# Beta-1,4-glucuronyltransferase 1 (B4gat1) in Rattus norvegicus

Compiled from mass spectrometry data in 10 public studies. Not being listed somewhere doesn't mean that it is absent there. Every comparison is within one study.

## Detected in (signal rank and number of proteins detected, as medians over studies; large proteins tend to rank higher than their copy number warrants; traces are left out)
* cerebrospinal fluid | no. 200 of 480 (1 study)
* urine | no. 1000 of 1900 (1 study)
* submandibular gland | no. 2900 of 4700 (1 study)
* cultured neuronal cells | no. 3500 of 6300 (1 study)
* INS-1E cells | no. 4700 of 10000 (1 study)
* primitive heart tube | no. 4000 of 7100 (1 study)
* neurointermediate lobe of pituitary | no. 4100 of 7000 (1 study)
* bone marrow mesenchymal stromal cells | no. 4700 of 7300 (1 study)
* heart primordium | no. 5000 of 7200 (1 study)
* hippocampus | no. 5700 of 8500 (2 studies, 5300 to 6000)

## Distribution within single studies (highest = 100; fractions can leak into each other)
* fractions of INS-1E cells: membranes 100, nucleus 74, whole 47, cytoplasm 5

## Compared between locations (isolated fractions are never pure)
* Rattus norvegicus INS-1E cells | cytoplasm vs total lysate | 14× lower (n=3)
* Rattus norvegicus INS-1E cells | membrane fraction vs total lysate | 1.7× higher (n=3)
* Rattus norvegicus INS-1E cells | nucleus vs total lysate | 1.5× higher (n=3)